# SNAP23, Synaptosomal-associated protein 23, Homo sapiens (entries 1 to 256 of 1026)

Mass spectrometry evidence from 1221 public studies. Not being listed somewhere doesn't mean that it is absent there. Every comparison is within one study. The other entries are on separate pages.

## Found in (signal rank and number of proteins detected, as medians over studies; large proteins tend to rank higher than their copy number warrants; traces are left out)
breast milk — no. 32 of 78 (1 study)
blood platelets — no. 250 of 2600 (4 studies, 110 to 520)
induced hepatocytes — no. 390 of 5900 (1 study)
platelets — no. 300 of 3100 (7 studies, 180 to 920)
bronchial epithelial cells (Homo sapiens with Severe acute respiratory syndrome coronavirus 2) — no. 400 of 5400 (1 study)
OPM-2 cells — no. 500 of 8100 (1 study)
JJN-3 cells — no. 550 of 8400 (1 study)
CHME3 cells — no. 400 of 3800 (1 study)
bronchial epithelial cells (Homo sapiens with Severe acute respiratory syndrome-related coronavirus) — no. 490 of 5400 (1 study)
BeWo b30 cells — no. 420 of 4000 (1 study)
LP-1 cells — no. 660 of 8100 (1 study)
colorectal cancer organoids — no. 580 of 6200 (3 studies, 490 to 1000)
spleen — no. 450 of 3200 (1 study)
hepatocyte-like cells — no. 500 of 3300 (1 study)
HMEC-1 cells — no. 530 of 3300 (1 study)
vertebra — no. 710 of 5700 (1 study)
meibomian gland carcinoma cells — no. 580 of 3800 (1 study)
intestine — no. 470 of 2400 (2 studies, 430 to 510)
blood — no. 570 of 3400 (1 study)
skull — no. 640 of 4200 (2 studies, 570 to 710)
skin-derived mast cells — no. 640 of 4100 (1 study)
bone marrow stromal stem cells — no. 620 of 3700 (1 study)
cardiac endothelial cells — no. 960 of 8400 (1 study)
melanoma tumor — no. 550 of 2700 (1 study)
pancreatic cancer cell lines — no. 640 of 3500 (1 study)
LPS141 cells — no. 880 of 6600 (1 study)
HMC3 cells — no. 970 of 8100 (2 studies, 440 to 1500)
head and neck squamous cell carcinoma tumor — no. 1000 of 9200 (1 study)
blood outgrowth endothelial cells — no. 1000 of 8300 (1 study)
HUVEC — no. 860 of 6000 (7 studies, 290 to 1400)
intrahepatic cholangiocarcinoma cell lines — no. 580 of 2700 (1 study)
chorionic villus — no. 290 of 680 (1 study)
endothelial colony forming cells — no. 1000 of 8300 (1 study)
HEL92.1.7 cells — no. 860 of 5800 (1 study)
pelvis — no. 890 of 5400 (1 study)
proximal tubular epithelial cells — no. 970 of 6400 (1 study)
brain endothelial cells — no. 1100 of 8500 (1 study)
Flp-In T-REx 293 cells — no. 1100 of 8300 (1 study)
liver endothelial cells — no. 1100 of 8400 (1 study)
NCI-H929 cells — no. 1100 of 8500 (1 study)
ERα-CALUX cells — no. 860 of 4700 (1 study)
umbilical vein endothelial cells — no. 800 of 4100 (6 studies, 640 to 1900)
hepatic progenitor cells — no. 740 of 3400 (1 study)
SKM-1 cells — no. 1000 of 6000 (1 study)
HPDE cells — no. 670 of 2500 (1 study)
ABC-1 cells — no. 760 of 3300 (1 study)
lung endothelial cells — no. 1200 of 8500 (1 study)
mobilized peripheral blood CD34+ cells — no. 1200 of 8300 (1 study)
leukemic stem/progenitor cells — no. 1200 of 7800 (1 study)
tonsil — no. 940 of 5000 (1 study)
PL45 cells — no. 670 of 2500 (1 study)
cultured breast cell line — no. 1100 of 6900 (1 study)
ACH-3P cells — no. 690 of 2600 (1 study)
kidney endothelial cells — no. 1200 of 8500 (1 study)
Huh7 cells (Homo sapiens with Dengue virus) — no. 580 of 1800 (1 study)
naive pluripotent stem cells — no. 890 of 4300 (1 study)
hESC-derived organoids — no. 1200 of 7200 (1 study)
aortic endothelial cells — no. 1100 of 6100 (2 studies, 900 to 1300)
PEO1 cells — no. 1100 of 6300 (1 study)
HEL cells — no. 1000 of 5500 (1 study)
bile duct — no. 960 of 4600 (1 study)
monocyte-derived dendritic cells — no. 650 of 2100 (1 study)
SU.86.86 cells — no. 1300 of 7900 (1 study)
meninges — no. 790 of 3100 (1 study)
dermal microvascular endothelial cells — no. 1200 of 6700 (2 studies, 860 to 1500)
amniotic fluid cells — no. 740 of 2700 (1 study)
Hs 766T cells — no. 740 of 2700 (1 study)
mesangial cells — no. 1200 of 6800 (1 study)
adipose tissue mast cells — no. 780 of 3000 (1 study)
retinal pigment epithelium — no. 1200 of 7100 (1 study)
monocytes — no. 800 of 3000 (3 studies, 530 to 850)
bronchoalveolar lavage fluid (Homo sapiens with Severe acute respiratory syndrome coronavirus 2) — no. 400 of 720 (1 study)
dermal lymphatic endothelial cells — no. 1000 of 4600 (1 study)
blood neutrophils — no. 920 of 3900 (8 studies, middle half 710 to 1100)
Ewing sarcoma cells — no. 1300 of 7300 (1 study)
occipital artery — no. 960 of 4200 (1 study)
OCI-AML5 cells — no. 1100 of 5900 (1 study)
KMS-34 cells — no. 1000 of 4700 (1 study)
KYSE-270 cells — no. 1400 of 8300 (1 study)
rectal cancer — no. 950 of 4000 (1 study)
A673 cells — no. 1200 of 6300 (1 study)
ECRF24 cells — no. 880 of 3300 (1 study)
RERF-LC-KJ cells — no. 870 of 3300 (1 study)
adrenal gland — no. 1300 of 6900 (2 studies, 1100 to 1400)
leukocytes — no. 450 of 880 (1 study)
Huh7 cells (Homo sapiens with MERS coronavirus) — no. 1300 of 6900 (1 study)
CFPAC-1 cells — no. 720 of 2200 (2 studies, 620 to 820)
K029A cells — no. 1300 of 6600 (1 study)
cholangiocytes — no. 1300 of 7500 (1 study)
peripheral blood mononuclear cells — no. 1200 of 5900 (5 studies, 270 to 2200)
liver sinusoidal endothelial cells — no. 1300 of 6800 (1 study)
HMy2.C1R cells — no. 1400 of 7700 (1 study)
neutrophils — no. 860 of 2900 (5 studies, 390 to 1200)
SNU-C5 cells (Homo sapiens with Escherichia coli) — no. 1500 of 9100 (1 study)
pancreatic cancer cells — no. 1300 of 6300 (3 studies, 1300 to 2000)
HPAF-II cells — no. 840 of 2700 (3 studies, 710 to 2300)
TEX cells — no. 1300 of 6800 (1 study)
293T cells — no. 1400 of 7600 (1 study)
SNU-C5 cells — no. 1400 of 8000 (1 study)
Huh7 cells (Homo sapiens with Poliovirus) — no. 680 of 1800 (1 study)
B-ALL cells — no. 690 of 1800 (1 study)
HGEK-16 gingival keratinocytes (Homo sapiens with Aggregatibacter actinomycetemcomitans) — no. 940 of 3300 (1 study)
1BR3-hTERT cells — no. 1400 of 7400 (1 study)
lentoid bodies — no. 1500 of 8700 (1 study)
AsPC-1 cells — no. 1100 of 4600 (2 studies, 590 to 1600)
293T cells (Homo sapiens with Severe acute respiratory syndrome coronavirus 2) — no. 1400 of 7600 (1 study)
HFE145 cells — no. 810 of 2400 (1 study)
HK-2 cells (Homo sapiens with Severe acute respiratory syndrome coronavirus 2) — no. 1100 of 4300 (1 study)
giant cell tumor of bone cells — no. 1400 of 7000 (1 study)
MEG-01 cells — no. 1400 of 7300 (2 studies, 1100 to 1800)
Huh7 cells (Homo sapiens with Zika virus) — no. 720 of 1800 (1 study)
NALM-6 cells — no. 1500 of 8100 (1 study)
colon goblet cells — no. 1400 of 6800 (1 study)
SK-MEL-2 cells — no. 1400 of 6600 (1 study)
naive B cells — no. 970 of 3300 (2 studies, 840 to 1100)
embryoid bodies — no. 1400 of 7200 (1 study)
B cells — no. 920 of 2900 (3 studies, 480 to 1300)
HGEK-16 gingival keratinocytes (Homo sapiens with Aggregatibacter aphrophilus) — no. 990 of 3300 (1 study)
sputum — no. 870 of 2600 (1 study)
iPSC-derived retinal pigment epithelium — no. 1500 of 7600 (1 study)
microglia — no. 1500 of 7200 (1 study)
chorionic villi — no. 680 of 1500 (1 study)
alveolar type 2 epithelial cells — no. 890 of 2600 (1 study)
Huh7 cells (Homo sapiens with SARS coronavirus) — no. 1400 of 6500 (1 study)
CD4+ T cells — no. 1500 of 7700 (3 studies, 1300 to 1600)
osteoblasts — no. 1500 of 7100 (1 study)
prostate cancer cells — no. 1600 of 8400 (2 studies, 1300 to 1900)
Ishikawa cells — no. 1300 of 5400 (2 studies, 980 to 1600)
LX-2 cells — no. 1500 of 7300 (2 studies, 1400 to 1700)
Hs 578T cells — no. 1400 of 5800 (1 study)
mesenchymal stem cells — no. 1200 of 4800 (4 studies, 1000 to 1700)
SNU-387 cells — no. 1400 of 6300 (2 studies, 1300 to 1500)
Huh7 cells — no. 1500 of 6900 (13 studies, middle half 950 to 1800)
Huh7 cells (Homo sapiens with Severe acute respiratory syndrome coronavirus 2) — no. 1400 of 5900 (2 studies, 1100 to 1700)
brain microvascular endothelial cells — no. 1300 of 4900 (5 studies, 560 to 1600)
chronic lymphocytic leukemia cells — no. 1200 of 4000 (2 studies, 760 to 1500)
K562 cells — no. 1400 of 6000 (22 studies, middle half 1200 to 1800)
THP-1 cells (Homo sapiens with Mycobacterium marinum) — no. 1000 of 3100 (1 study)
lymphoblastoid cells — no. 1100 of 3600 (2 studies, 1000 to 1200)
HGEK-16 gingival keratinocytes (Homo sapiens with Aggregatibacter aphrophilus with Aggregatibacter actinomycetemcomitans) — no. 1100 of 3300 (1 study)
synovial fibroblasts — no. 1200 of 4100 (2 studies, 770 to 1600)
HGEK-16 gingival keratinocytes — no. 1000 of 3100 (1 study)
Flp-In 293 cells — no. 1600 of 7700 (1 study)
Burkitt lymphoma tumor — no. 1300 of 4900 (1 study)
skin mast cells — no. 1000 of 2900 (1 study)
LS180 cells — no. 1900 of 11000 (1 study)
HFFF-TERT fibroblasts (Homo sapiens with human cytomegalovirus) — no. 1400 of 5800 (1 study)
Hep3B2.1-7 cells — no. 1500 of 6600 (1 study)
ME-1 cells — no. 1400 of 5800 (1 study)
SEM cells — no. 1700 of 8100 (1 study)
valve interstitial cells — no. 1600 of 7600 (1 study)
vertebra bone marrow — no. 1400 of 5400 (1 study)
VL-17A cells — no. 1500 of 6100 (1 study)
foreskin fibroblasts — no. 1300 of 4900 (2 studies, 1200 to 1400)
DAOY cells — no. 1400 of 5900 (2 studies, 610 to 2300)
SET-2 cells — no. 1400 of 5900 (1 study)
temporal artery — no. 1200 of 4200 (1 study)
embryonic stem cells — no. 1600 of 7100 (6 studies, 900 to 3800)
activated CD4+ T cells — no. 1100 of 3400 (1 study)
pelvis bone marrow — no. 1400 of 5500 (1 study)
iPSC-derived macrophages — no. 1400 of 5300 (3 studies, 1100 to 2800)
coronary artery smooth muscle cells — no. 1200 of 3600 (2 studies, 960 to 1300)
SD-1 cells — no. 1500 of 5700 (1 study)
iPSC-derived microglia — no. 1300 of 4800 (4 studies, 760 to 2200)
monocyte-derived macrophages — no. 1200 of 3900 (10 studies, middle half 750 to 1300)
HSC-6 cells — no. 1100 of 3200 (1 study)
T-REx-293 cells — no. 1600 of 7100 (2 studies, 1500 to 1800)
T2 cells — no. 1300 of 4700 (1 study)
hCMEC/D3 cells — no. 1400 of 5500 (2 studies, 1100 to 1800)
SK-MEL-147 cells — no. 1700 of 8000 (1 study)
iPSC-derived cardiomyocyte differentiation culture — no. 1300 of 4400 (1 study)
KG-1 cells — no. 1500 of 6000 (1 study)
osteosarcoma cells — no. 1600 of 7100 (1 study)
prostate — no. 1300 of 4700 (2 studies, 1300 to 1400)
N/TERT-1 keratinocytes — no. 1600 of 6900 (1 study)
bronchoalveolar lavage fluid — no. 860 of 1900 (4 studies, 570 to 1100)
THP-1 cells — no. 1300 of 4600 (18 studies, middle half 1100 to 1800)
CD4+ CAR-T cells — no. 1400 of 5100 (1 study)
SQ20B cells — no. 1100 of 3200 (1 study)
EA.hy926 cells — no. 1800 of 7900 (2 studies, 1000 to 2500)
OCI-Ly1 cells — no. 1800 of 7900 (1 study)
CD8+ CAR-T cells — no. 1600 of 6400 (1 study)
AGS cells — no. 1400 of 5300 (3 studies, 1400 to 1700)
granulosa cells — no. 1300 of 4000 (4 studies, 430 to 1600)
endothelial cells — no. 1300 of 4300 (1 study)
HaCaT cells (Homo sapiens with Human alphaherpesvirus 1) — no. 1500 of 5800 (1 study)
BEAS-2B cells — no. 1400 of 5100 (2 studies, 1300 to 1600)
SW1990 cells — no. 1700 of 7000 (1 study)
HepG2 cells — no. 1600 of 6200 (19 studies, middle half 1400 to 2300)
HaCaT cells — no. 1700 of 7100 (4 studies, 1100 to 2000)
1411H cells — no. 920 of 2100 (1 study)
CD34+ hematopoietic stem/progenitor cells — no. 1700 of 7000 (1 study)
Caco-2 cells — no. 1500 of 5200 (5 studies, 980 to 2700)
U937 cells — no. 1500 of 5400 (6 studies, 730 to 2100)
PL-21 cells — no. 1500 of 5700 (1 study)
CA1 region of hippocampus — no. 1500 of 5300 (1 study)
transplanted colon organoids — no. 1400 of 4700 (1 study)
OVCAR-8 cells — no. 1600 of 6000 (3 studies, 1200 to 1600)
intestinal organoid monolayers (Homo sapiens with microbial community) — no. 1600 of 6300 (1 study)
hTERT RPE-1 cells — no. 1800 of 7800 (2 studies, 1400 to 2200)
intestinal epithelial cell monolayers — no. 1500 of 5500 (1 study)
bone marrow mesenchymal stromal cells — no. 1400 of 4800 (2 studies, 1200 to 1600)
LN-18 cells — no. 990 of 2300 (1 study)
MRC-5 cells — no. 1600 of 5900 (1 study)
iPSC-derived astrocytes — no. 1700 of 6900 (3 studies, 1200 to 3500)
blastocyst — no. 1600 of 5800 (1 study)
thrombus — no. 1000 of 2300 (1 study)
iPSC-derived endothelial cells — no. 1700 of 6700 (1 study)
stem cell-derived islets — no. 1400 of 4700 (1 study)
RKO cells — no. 1600 of 5600 (8 studies, middle half 1400 to 1900)
gastric cancer cell lines — no. 1800 of 7500 (1 study)
nasal mucosa — no. 1300 of 4000 (1 study)
ovarian clear cell carcinoma cells — no. 1600 of 6100 (1 study)
coronary artery endothelial cells — no. 1300 of 3900 (4 studies, 1100 to 1400)
OVCAR-3 cells — no. 2000 of 8700 (2 studies, 1400 to 2600)
induced pluripotent stem cells — no. 1800 of 7200 (19 studies, middle half 1600 to 2000)
PNT1A cells — no. 1500 of 5300 (1 study)
DKFZ-BT40 cells — no. 1600 of 5600 (1 study)
colon organoids — no. 1800 of 7500 (1 study)
A2780 cells — no. 1700 of 6100 (4 studies, 640 to 2900)
HFFF2 cells — no. 1700 of 6700 (1 study)
AMO-1 cells — no. 1500 of 5300 (1 study)
gingival epithelial cells — no. 720 of 1100 (1 study)
Mono-Mac-6 cells — no. 1700 of 6000 (1 study)
OCI-AML2 cells — no. 1600 of 5200 (2 studies, 1200 to 1900)
jejunal enteroids — no. 1800 of 6700 (1 study)
skin organoid epidermis — no. 1800 of 7100 (1 study)
duodenum — no. 790 of 1300 (2 studies, 720 to 860)
MD55A3 cells — no. 1900 of 7700 (1 study)
hepatic stellate cells — no. 1700 of 6400 (1 study)
SNU-423 cells — no. 1800 of 6600 (1 study)
NT2 cells — no. 1700 of 6100 (2 studies, 980 to 2400)
placenta barrier model — no. 1800 of 7000 (1 study)
lung microvascular endothelial cells — no. 1500 of 4600 (1 study)
KM12 cells — no. 1800 of 6700 (1 study)
HFF-1 cells (Homo sapiens with Monkeypox virus) — no. 1200 of 3000 (1 study)
C1R cells — no. 1000 of 2200 (1 study)
melanoma — no. 1900 of 7300 (3 studies, 1700 to 2500)
THP-1 macrophages — no. 1500 of 4800 (9 studies, middle half 1200 to 1800)
KGN cells — no. 1400 of 4100 (3 studies, 1300 to 1500)
cultured cancer cells — no. 2000 of 8300 (1 study)
OCI cells — no. 1200 of 2900 (1 study)
143B cells — no. 1500 of 4500 (1 study)
Ramos cells — no. 1600 of 5400 (4 studies, 1400 to 1800)
induced regulatory T cells — no. 1300 of 3500 (1 study)
MelJuSo cells — no. 1800 of 6700 (1 study)
HUVEC-CS cells — no. 1700 of 5900 (1 study)
kidney tubulointerstitium — no. 1800 of 6800 (1 study)
AML cells — no. 1700 of 5800 (4 studies, 1100 to 3200)
peripheral blood AML blasts — no. 1700 of 5500 (1 study)
keratinocytes — no. 1400 of 4100 (6 studies, 1100 to 2100)
bronchial epithelial cells — no. 1500 of 4600 (2 studies, 570 to 2500)
iPSC-derived cardiomyocytes — no. 1500 of 4600 (8 studies, middle half 1400 to 1700)
MRC-5 cells (Homo sapiens with Simian adenovirus Y25 with Severe acute respiratory syndrome coronavirus 2) — no. 1700 of 5900 (1 study)
MV4-11 cells — no. 1800 of 6300 (6 studies, 860 to 2900)
EOL-1 cells — no. 1700 of 5900 (1 study)